## Chaetomium thermophilum CTHT_0071380 (Large ribosomal subunit protein uL13m)

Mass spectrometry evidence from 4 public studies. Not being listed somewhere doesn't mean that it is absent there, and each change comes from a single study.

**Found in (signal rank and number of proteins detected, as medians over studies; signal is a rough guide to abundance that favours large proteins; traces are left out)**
cultured cells [#1900 of 5000 (1 study)]
mycelium [#1800 of 3700 (1 study)]

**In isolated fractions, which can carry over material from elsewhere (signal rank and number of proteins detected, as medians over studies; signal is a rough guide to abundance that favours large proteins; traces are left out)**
cultured cells, high-molecular-weight SEC fractions [#790 of 3000 (1 study)]

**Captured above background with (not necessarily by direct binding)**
ribosome-pellet fraction of anti-FLAG pull-downs from Chaetomium thermophilum membranes; SND3-TwinStrep/CCDC47-FLAG pull-down vs wild-type control pull-down, both in the ribosome-pellet fraction: quantified only in SND3/CCDC47 pellet (n=4)